Title: Elf4 ETS-related transcription factor Elf-4 in Mus musculus

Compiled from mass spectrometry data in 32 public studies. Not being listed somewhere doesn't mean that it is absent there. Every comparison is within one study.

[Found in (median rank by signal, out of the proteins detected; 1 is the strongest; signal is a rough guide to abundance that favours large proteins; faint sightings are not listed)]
hematopoietic progenitor cells: rank 3200 of 6600 (1 study)
CD4+ T cells: rank 3700 of 7100 (5 studies, 3200 to 4700)
femur: rank 3600 of 6200 (1 study)
B cells: rank 4100 of 7500 (1 study)
forearm bone: rank 3900 of 6400 (1 study)
bone marrow inflammatory monocytes: rank 4000 of 6700 (1 study)
CD8 T cells: rank 4200 of 6800 (4 studies, 3200 to 4400)
microglia: rank 4300 of 7000 (1 study)
cytotoxic T cells: rank 4400 of 6800 (3 studies, 4000 to 4600)
pelvis: rank 4200 of 6100 (1 study)
T cells: rank 5000 of 7400 (1 study)
hippocampus: rank 5400 of 8400 (1 study)

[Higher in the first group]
anti-IgM + IL-4 (40 h) vs naive — B cells purified from lymph nodes of adult C57BL/6 mice — 1.7× (n=3)
DSS colitis day 10 vs healthy — decellularized extracellular matrix of colon from mice — quantified only in DSS day 10 (n=5)
DSS colitis day 80 vs healthy — decellularized extracellular matrix of colon from mice — quantified only in DSS day 80 (n=5)
4 weeks vs 1 week of age — spleen of C57BL/6J mice — 3.2× (n=10)

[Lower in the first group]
activated vs naive — primary B cells from mouse lymph nodes — 2× (n=3)
TLR9 ligand added vs none, in wild-type B cells stimulated with anti-IgM and anti-CD40 — splenic CD23+ B cells from mice, purified and stimulated in vitro — 1.5× (n=4)
TLR9 ligand added vs none, in Rock1 knockout B cells stimulated with anti-IgM and anti-CD40 — splenic CD23+ B cells from mice, purified and stimulated in vitro — 1.4× (n=4)
CD3/CD28 activation for 24 h vs non-stimulated, empty vector — primary CD4+ T cells from mice transduced with an empty vector — 2.4× (n=4)
CD3/CD28 activation for 48 h vs non-stimulated, empty vector — primary CD4+ T cells from mice transduced with an empty vector — 3.4× (n=4)
CD3/CD28 stimulation for 48 h vs not stimulated, Foxk1 knockout — CD8+ T cells from wild-type mice — 2.6× (n=4)
wild-type C. rodentium-attached cells (6 dpi) vs uninfected — EpCAM+ colonic epithelial cells sorted from distal colon of C57BL/6 mice — 1.4× (n=3)
CRM12 C. rodentium-attached cells (6 dpi) vs uninfected — EpCAM+ colonic epithelial cells sorted from distal colon of C57BL/6 mice — 1.5× (n=3)
Slc6a6 (TauT) knockout vs wild type — Lin-negative leukemia stem cells sorted from spleens of leukemic mice — 2.9× (n=5)
IgE and IL-4 vs untreated — cultured primary mouse mast cells — 1.6× (n=4)
IL-4 and IL-33 vs untreated — cultured primary mouse mast cells — 1.7× (n=4)
IgE, IL-4 and IL-33 vs untreated — cultured primary mouse mast cells — 2.4× (n=4)
cold (5 °C) vs thermoneutral (30 °C), 3 weeks — subcutaneous white adipose tissue of male C57BL/6J mice — 3.6× (n=5)

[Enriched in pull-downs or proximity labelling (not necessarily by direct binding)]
wild-type Emu enhancer bait vs Emu enhancer with reversed CORE sequence bait — DNA pull-downs from nuclear extracts of mouse 38B9 pre-B lymphoma cells — 3.3× (n=6)

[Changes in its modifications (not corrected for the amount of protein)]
S156 phosphorylation (Q9Z2U4): JAK2 V617F vs wild-type JAK2, both untreated — mouse Ba/F3 pro-B cells expressing JAK2 — quantified only in WT untreated (n=4)
S187 phosphorylation (Q9Z2U4): chronic insulin vs untreated, both insulin-stimulated — mouse 3T3-L1 adipocytes differentiated in culture — 2.4× higher (n=4)
S187 phosphorylation (Q9Z2U4): TNF vs untreated, both insulin-stimulated — mouse 3T3-L1 adipocytes differentiated in culture — 2× higher (n=4)
S187 phosphorylation (Q9Z2U4): quizartinib (24 h) vs untreated — mouse Ba/F3 cells expressing FLT3-ITD with the insertion in the juxtamembrane domain — 1.7× higher (n=4)
S633 phosphorylation (Q9Z2U4): 72 h of epiblast-like cell induction vs untreated — mouse embryonic stem cells (E14TG2a) differentiated towards epiblast-like cells — quantified only in 0 min (n=4)
S633 phosphorylation (Q9Z2U4): p38a deletion (4-hydroxytamoxifen) vs ethanol vehicle — mouse mammary tumour cells with a conditional p38a (Mapk14) allele, SILAC-labelled cultures, phosphopeptide-enriched — 1.6× higher (n=7)
S640 phosphorylation (Q9Z2U4): 1 h of epiblast-like cell induction vs untreated — mouse embryonic stem cells (E14TG2a) differentiated towards epiblast-like cells — 3.5× higher (n=4)
S646 phosphorylation (Q9Z2U4): chronic insulin vs untreated, both insulin-stimulated — mouse 3T3-L1 adipocytes differentiated in culture — 2.5× higher (n=4)
T635 phosphorylation (Q9Z2U4): 5 min of epiblast-like cell induction vs untreated — mouse embryonic stem cells (E14TG2a) differentiated towards epiblast-like cells — 7.5× higher (n=4)
T635 phosphorylation (Q9Z2U4): p38a deletion (4-hydroxytamoxifen) vs ethanol vehicle — mouse mammary tumour cells with a conditional p38a (Mapk14) allele, SILAC-labelled cultures, phosphopeptide-enriched — 1.8× higher (n=7)